== LOC106612693 (Echinoderm microtubule-associated protein-like 2 isoform X1), Salmo salar [A0A1S3SZ18] ==

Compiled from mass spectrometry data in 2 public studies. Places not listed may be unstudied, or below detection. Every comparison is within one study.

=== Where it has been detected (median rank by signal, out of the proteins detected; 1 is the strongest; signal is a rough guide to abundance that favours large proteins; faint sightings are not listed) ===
  pituitary gland  no. 320 of 9400 (1 study)
  skin mucus  no. 130 of 860 (1 study)
  telencephalon  no. 480 of 9700 (1 study)
  medulla oblongata  no. 520 of 9100 (1 study)
  optic tectum  no. 640 of 9400 (1 study)
  cerebellum  no. 950 of 9300 (1 study)